## Proteome of laser-microdissected tumour stroma from human pancreatic ductal adenocarcinoma [1-319 of 1917]

Stromal areas surrounding the cancer glands were cut by laser capture microdissection from frozen sections of resected human pancreatic ductal adenocarcinoma and analysed by label-free mass spectrometry. The desmoplastic stroma of this cancer consists of activated fibroblasts, immune cells and vessels embedded in abundant extracellular matrix.

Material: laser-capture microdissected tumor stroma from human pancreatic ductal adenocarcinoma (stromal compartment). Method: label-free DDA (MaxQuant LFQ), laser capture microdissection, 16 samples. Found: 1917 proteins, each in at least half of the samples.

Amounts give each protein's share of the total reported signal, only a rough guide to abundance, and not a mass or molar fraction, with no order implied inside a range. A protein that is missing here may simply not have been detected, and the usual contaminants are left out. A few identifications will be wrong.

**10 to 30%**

| gene name | name |
| --- | --- |
| ALB | Albumin |

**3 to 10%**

| gene | description |
| --- | --- |
| ACTB/POTEE | Actin, cytoplasmic 1 |

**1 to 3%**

| gene name | protein name |
| --- | --- |
| COL12A1 | Collagen alpha-1(XII) chain |
| COL1A2 | Collagen alpha-2(I) chain |
| COL6A3 | Collagen alpha-3(VI) chain |
| FBN1 | Fibrillin-1 |
| FLNA | Filamin-A |
| FN1 | Fibronectin |
| HBB | Hemoglobin subunit beta |
| IGHG1 | Immunoglobulin gamma-1 heavy chain |
| LUM | Lumican |
| MYH9 | Myosin-9 |
| POSTN | Periostin |
| TF | Serotransferrin |
| TPM1 | Tropomyosin alpha-1 chain |
| VIM | Vimentin |

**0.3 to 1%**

| gene | protein |
| --- | --- |
| ACTA2 | Actin, aortic smooth muscle |
| ACTN1 | Alpha-actinin-1 |
| ACTN4 | Alpha-actinin-4 |
| AHNAK | Neuroblast differentiation-associated protein AHNAK |
| ANXA2 | Annexin A2 |
| ANXA5 | Annexin A5 |
| APOA1 | Apolipoprotein A-I |
| BGN | Biglycan |
| C3 | Complement C3 |
| CALD1 | Caldesmon |
| COL14A1 | Collagen alpha-1(XIV) chain |
| COL1A1 | Collagen alpha-1(I) chain |
| COL6A1 | Collagen alpha-1(VI) chain |
| COL6A2 | Collagen alpha-2(VI) chain |
| DCN | Decorin |
| FBLN1 | Fibulin-1 |
| FGB | Fibrinogen beta chain |
| FGG | Fibrinogen gamma chain |
| GAPDH/GAPDHS | Glyceraldehyde-3-phosphate dehydrogenase |
| H2AC14/H2AC12/H2AC7/… | Histone H2A type 1-J |
| H2BC13/H2BC14/H2BC15/… | Histone H2B type 1-L |
| H4C1 | Histone H4 |
| HBA1/HBZ | Hemoglobin subunit alpha |
| HP | Haptoglobin |
| HSPG2 | Basement membrane-specific heparan sulfate proteoglycan core protein |
| LMNA | Prelamin-A/C |
| MYL6 | Myosin light polypeptide 6 |
| P0DOX7 | Immunoglobulin kappa light chain |
| PKM | Pyruvate kinase PKM |
| PLEC | Plectin |
| PRELP | Prolargin |
| SERPINA1 | Alpha-1-antitrypsin |
| TAGLN | Transgelin |
| TGFBI | Transforming growth factor-beta-induced protein ig-h3 |
| THBS1 | Thrombospondin-1 |
| THBS2 | Thrombospondin-2 |
| TUBA1B/TUBA4B | Tubulin alpha-1B chain |
| VCAN | Versican core protein |
| VCL | Vinculin |

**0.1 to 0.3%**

| gene | name |
| --- | --- |
| A2M | Alpha-2-macroglobulin |
| AEBP1 | Adipocyte enhancer-binding protein 1 |
| ALDOA | Fructose-bisphosphate aldolase A |
| ANXA1 | Annexin A1 |
| ANXA6 | Annexin A6 |
| ASPN | Asporin |
| ATP5F1B | ATP synthase F(1) complex subunit beta, mitochondrial |
| C4B | Complement C4-B |
| CALM2 | Calmodulin |
| CALR | Calreticulin |
| CAP1 | Adenylyl cyclase-associated protein 1 |
| CFB | Complement factor B |
| CFH/CFHR3 | Complement factor H |
| CFL1 | Cofilin-1 |
| CKAP4 | Cytoskeleton-associated protein 4 |
| CLTC/CLTCL1 | Clathrin heavy chain 1 |
| CLU | Clusterin |
| CP | Ceruloplasmin |
| CSRP1 | Cysteine and glycine-rich protein 1 |
| DPYSL3/DPYS | Dihydropyrimidinase-related protein 3 |
| EEF1A1P5/EEF1A1 | Putative elongation factor 1-alpha-like 3 |
| EFEMP1 | EGF-containing fibulin-like extracellular matrix protein 1 |
| EMILIN1 | EMILIN-1 |
| ENO1 | Alpha-enolase |
| FBLN2 | Fibulin-2 |
| FGA | Fibrinogen alpha chain |
| FLNB | Filamin-B |
| GC | Vitamin D-binding protein |
| GSN/DNAI7 | Gelsolin |
| GSTP1 | Glutathione S-transferase P |
| HSP90AA1/HSP90AA2P/HSP90AA5P | Heat shock protein HSP 90-alpha |
| HSP90B1 | Endoplasmin |
| HSPA1B/HSPA1A | Heat shock 70 kDa protein 1B |
| HSPA5 | Endoplasmic reticulum chaperone BiP |
| HSPA8 | Heat shock cognate 71 kDa protein |
| HSPB1 | Heat shock protein beta-1 |
| IGHA1 | Immunoglobulin heavy constant alpha 1 |
| IGHG2 | Immunoglobulin heavy constant gamma 2 |
| IGHM | Immunoglobulin heavy constant mu |
| IGLL5/IGLC1 | Immunoglobulin lambda-1 light chain |
| IQGAP1 | Ras GTPase-activating-like protein IQGAP1 |
| KRT8 | Keratin, type II cytoskeletal 8 |
| LCP1 | Plastin-2 |
| LDHA/LDHAL6A/LDHC | L-lactate dehydrogenase A chain |
| LGALS1 | Galectin-1 |
| LTF | Lactotransferrin |
| MSN | Moesin |
| MYH10 | Myosin-10 |
| MYH11 | Myosin-11 |
| MYL12A/MYL12B | Myosin regulatory light chain 12A |
| NIT2 | Omega-amidase NIT2 |
| OGN | Mimecan |
| P4HB | Protein disulfide-isomerase |
| PALLD/MYPN | Palladin |
| PDIA3 | Protein disulfide-isomerase A3 |
| PFN1 | Profilin-1 |
| PGK1 | Phosphoglycerate kinase 1 |
| PPIA/PPIAL4F/PPIAL4C/… | Peptidyl-prolyl cis-trans isomerase A |
| PPIB | Peptidyl-prolyl cis-trans isomerase B |
| PRDX1 | Peroxiredoxin-1 |
| RPS27A/UBA52/UBB/… | Ubiquitin-ribosomal protein eS31 fusion protein |
| S100A8 | Protein S100-A8 |
| S100A9 | Protein S100-A9 |
| SERPINF1 | Pigment epithelium-derived factor |
| SERPINH1 | Serpin H1 |
| SPTAN1 | Spectrin alpha chain, non-erythrocytic 1 |
| TAGLN2 | Transgelin-2 |
| TGM2 | Protein-glutamine gamma-glutamyltransferase 2 |
| TLN1 | Talin-1 |
| TPI1 | Triosephosphate isomerase |
| TPM2 | Tropomyosin beta chain |
| TPM3 | Tropomyosin alpha-3 chain |
| TPM4 | Tropomyosin alpha-4 chain |
| TUBB/TUBB8B | Tubulin beta chain |
| TUBB4B | Tubulin beta-4B chain |
| YWHAE | 14-3-3 protein epsilon |
| YWHAZ | 14-3-3 protein zeta/delta |

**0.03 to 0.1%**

| gene name | name |
| --- | --- |
| A1BG | Alpha-1B-glycoprotein |
| ACTR2 | Actin-related protein 2 |
| ACTR3/ACTR3B/ACTR3C | Actin-related protein 3 |
| AHSG | Alpha-2-HS-glycoprotein |
| AKAP12 | A-kinase anchor protein 12 |
| AKR1A1 | Aldo-keto reductase family 1 member A1 |
| ALDH1A1 | Aldehyde dehydrogenase 1A1 |
| ANXA4 | Annexin A4 |
| APCS | Serum amyloid P-component |
| APOA4 | Apolipoprotein A-IV |
| APOB | Apolipoprotein B-100 |
| ARF1/ARF3 | ADP-ribosylation factor 1 |
| ARHGAP1 | Rho GTPase-activating protein 1 |
| ARPC1B | Actin-related protein 2/3 complex subunit 1B |
| ARPC2 | Actin-related protein 2/3 complex subunit 2 |
| ARPC4 | Actin-related protein 2/3 complex subunit 4 |
| ATP5F1A | ATP synthase F(1) complex subunit alpha, mitochondrial |
| C1QC | Complement C1q subcomponent subunit C |
| C5 | Complement C5 |
| C9 | Complement component C9 |
| CALU | Calumenin |
| CANX/CLGN | Calnexin |
| CAPG | Macrophage-capping protein |
| CAPZA1 | F-actin-capping protein subunit alpha-1 |
| CAPZB | F-actin-capping protein subunit beta |
| CAVIN1 | Caveolae-associated protein 1 |
| CGN | Cingulin |
| CLIC1 | Chloride intracellular channel protein 1 |
| CNN1 | Calponin-1 |
| CNN2 | Calponin-2 |
| CNN3 | Calponin-3 |
| COL3A1 | Collagen alpha-1(III) chain |
| COL4A2 | Collagen alpha-2(IV) chain |
| COL5A2 | Collagen alpha-2(V) chain |
| COMP | Cartilage oligomeric matrix protein |
| COPA | Coatomer subunit alpha |
| CSE1L | Exportin-2 |
| CSTB | Cystatin-B |
| CTSD | Cathepsin D |
| CYB5R3 | NADH-cytochrome b5 reductase 3 |
| DEFA3/DEFA1 | Neutrophil defensin 3 |
| DPT | Dermatopontin |
| DPYSL2 | Dihydropyrimidinase-related protein 2 |
| DSP | Desmoplakin |
| DSTN | Destrin |
| DYNC1H1 | Cytoplasmic dynein 1 heavy chain 1 |
| EEF1D | Elongation factor 1-delta |
| EEF1G | Elongation factor 1-gamma |
| EEF2 | Elongation factor 2 |
| EIF4A1 | Eukaryotic initiation factor 4A-I |
| F13A1 | Coagulation factor XIII A chain |
| F2 | Prothrombin |
| FBLN5 | Fibulin-5 |
| FBN2/FBN3 | Fibrillin-2 |
| FHL2 | Four and a half LIM domains protein 2 |
| FLNC | Filamin-C |
| FTH1 | Ferritin heavy chain |
| FTL | Ferritin light chain |
| GANAB | Neutral alpha-glucosidase AB |
| GDI2 | Rab GDP dissociation inhibitor beta |
| GNAI2 | Guanine nucleotide-binding protein G(i) subunit alpha-2 |
| GPI | Glucose-6-phosphate isomerase |
| H2BC21/H2BC3/H2BC17/… | Histone H2B type 2-E |
| HDLBP | Vigilin |
| HNRNPA2B1 | Heterogeneous nuclear ribonucleoproteins A2/B1 |
| HNRNPK | Heterogeneous nuclear ribonucleoprotein K |
| HPX | Hemopexin |
| HSP90AB1/HSP90AB3P | Heat shock protein HSP 90-beta |
| HSPA9 | Stress-70 protein, mitochondrial |
| HSPD1 | 60 kDa heat shock protein, mitochondrial |
| IGHG3 | Immunoglobulin heavy constant gamma 3 |
| IGKC | Immunoglobulin kappa constant |
| ITIH1 | Inter-alpha-trypsin inhibitor heavy chain H1 |
| ITIH2 | Inter-alpha-trypsin inhibitor heavy chain H2 |
| ITIH4 | Inter-alpha-trypsin inhibitor heavy chain H4 |
| KNG1 | Kininogen-1 |
| KRT19 | Keratin, type I cytoskeletal 19 |
| LAMB1 | Laminin subunit beta-1 |
| LAMC1 | Laminin subunit gamma-1 |
| LAP3 | Cytosol aminopeptidase |
| LDHB | L-lactate dehydrogenase B chain |
| LGALS3 | Galectin-3 |
| LMNB1 | Lamin-B1 |
| LRP1 | Prolow-density lipoprotein receptor-related protein 1 |
| LTBP1 | Latent-transforming growth factor beta-binding protein 1 |
| LTBP2 | Latent-transforming growth factor beta-binding protein 2 |
| MDH1 | Malate dehydrogenase, cytoplasmic |
| MDH2 | Malate dehydrogenase, mitochondrial |
| MFAP2 | Microfibrillar-associated protein 2 |
| MIF | Macrophage migration inhibitory factor |
| MVP | Major vault protein |
| MXRA5 | Matrix-remodeling-associated protein 5 |
| MYH14 | Myosin-14 |
| MYL9 | Myosin regulatory light polypeptide 9 |
| MYO1C | Unconventional myosin-Ic |
| MYOF | Myoferlin |
| NCL | Nucleolin |
| NID2 | Nidogen-2 |
| NME2 | Nucleoside diphosphate kinase B |
| NNMT | Nicotinamide N-methyltransferase |
| NPEPPS/NPEPPSL1 | Puromycin-sensitive aminopeptidase |
| NT5E | 5'-nucleotidase |
| PARK7 | Parkinson disease protein 7 |
| PDCD6IP | Programmed cell death 6-interacting protein |
| PDIA4 | Protein disulfide-isomerase A4 |
| PDIA6 | Protein disulfide-isomerase A6 |
| PDLIM3 | PDZ and LIM domain protein 3 |
| PDLIM5 | PDZ and LIM domain protein 5 |
| PDLIM7 | PDZ and LIM domain protein 7 |
| PEBP1 | Phosphatidylethanolamine-binding protein 1 |
| PGAM1/PGAM4/PGAM2 | Phosphoglycerate mutase 1 |
| PGAM5 | Serine/threonine-protein phosphatase PGAM5, mitochondrial |
| PGD | 6-phosphogluconate dehydrogenase, decarboxylating |
| PGM1 | Phosphoglucomutase-1 |
| PLG/PLGLB1/PLGLA | Plasminogen |
| PLS3 | Plastin-3 |
| PRDX5 | Peroxiredoxin-5, mitochondrial |
| PRDX6 | Peroxiredoxin-6 |
| PRKG1 | cGMP-dependent protein kinase 1 |
| RAB1B/RAB1C | Ras-related protein Rab-1B |
| RAC1/RAC3 | Ras-related C3 botulinum toxin substrate 1 |
| RACK1 | Small ribosomal subunit protein RACK1 |
| RNH1 | Ribonuclease inhibitor |
| RPL3L | Ribosomal protein uL3-like |
| RPL7 | Large ribosomal subunit protein uL30 |
| RPLP2/RPLP1 | Large ribosomal subunit protein P2 |
| RPN1 | Dolichyl-diphosphooligosaccharide--protein glycosyltransferase subunit 1 |
| RPS3 | Small ribosomal subunit protein uS3 |
| RPS9 | Small ribosomal subunit protein uS4 |
| RPSA | Small ribosomal subunit protein uS2 |
| RRBP1/NIN | Ribosome-binding protein 1 |
| SEPTIN11 | Septin-11 |
| SEPTIN2 | Septin-2 |
| SEPTIN7/SEPTIN14 | Septin-7 |
| SERPINA3 | Alpha-1-antichymotrypsin |
| SERPINB1 | Leukocyte elastase inhibitor |
| SLC4A2/SLC4A3 | Anion exchange protein 2 |
| SND1 | Staphylococcal nuclease domain-containing protein 1 |
| SOD2 | Superoxide dismutase [Mn], mitochondrial |
| SPTBN1 | Spectrin beta chain, non-erythrocytic 1 |
| STAT1/STAT4 | Signal transducer and activator of transcription 1-alpha/beta |
| TALDO1 | Transaldolase |
| THY1 | Thy-1 membrane glycoprotein |
| TKT | Transketolase |
| TNC | Tenascin |
| TNS1 | Tensin-1 |
| TYMP | Thymidine phosphorylase |
| UBA1 | Ubiquitin-like modifier-activating enzyme 1 |
| VAT1 | Synaptic vesicle membrane protein VAT-1 homolog |
| VCP | Transitional endoplasmic reticulum ATPase |
| VDAC1 | Non-selective voltage-gated ion channel VDAC1 |
| VTN | Vitronectin |
| WDR1 | WD repeat-containing protein 1 |
| XRCC6 | X-ray repair cross-complementing protein 6 |
| YWHAB | 14-3-3 protein beta/alpha |
| ZZEF1 | Zinc finger ZZ-type and EF-hand domain-containing protein 1 |

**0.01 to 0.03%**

| gene name | protein |
| --- | --- |
| ACO2 | Aconitate hydratase, mitochondrial |
| ANXA11 | Annexin A11 |
| ATP1A1/ATP1A3/ATP1A4/… | Sodium/potassium-transporting ATPase subunit alpha-1 |
| CAND1 | Cullin-associated NEDD8-dissociated protein 1 |
| CBR1 | Carbonyl reductase [NADPH] 1 |
| CNDP2 | Cytosolic non-specific dipeptidase |
| GLUD1 | Glutamate dehydrogenase 1, mitochondrial |
| HBD | Hemoglobin subunit delta |
| HNRNPU | Heterogeneous nuclear ribonucleoprotein U |
| IDH2 | Isocitrate dehydrogenase [NADP], mitochondrial |
| IGLC3/IGLC2/IGLC6 | Immunoglobulin lambda constant 3 |
| ITGB1 | Integrin beta-1 |
| KRT7 | Keratin, type II cytoskeletal 7 |
| LMNB2 | Lamin-B2 |
| LPP | Lipoma-preferred partner |
| MAP4 | Microtubule-associated protein 4 |
| PRKCSH | Glucosidase 2 subunit beta |
| RAB6A | Ras-related protein Rab-6A |
| RPL4 | Large ribosomal subunit protein uL4 |
| RPN2 | Dolichyl-diphosphooligosaccharide--protein glycosyltransferase subunit 2 |
| RPS16 | Small ribosomal subunit protein uS9 |
| RPS8 | Small ribosomal subunit protein eS8 |
| RTN4 | Reticulon-4 |
| S100A4 | Protein S100-A4 |
| SERPINC1 | Antithrombin-III |
| SERPING1 | Plasma protease C1 inhibitor |
| SLC25A5/SLC25A31 | ADP/ATP translocase 2 |
| TXNDC5 | Thioredoxin domain-containing protein 5 |
| UGP2 | UTP--glucose-1-phosphate uridylyltransferase |
| VDAC2 | Non-selective voltage-gated ion channel VDAC2 |
| YWHAH | 14-3-3 protein eta |

Fibronectin, fibrillin-1, collagens I, VI and XII, periostin and lumican rank highly, together with smooth muscle actin and transgelin typical of activated fibroblasts. Albumin, immunoglobulins, complement C3 and fibrinogen reflect plasma proteins that fill the interstitial space.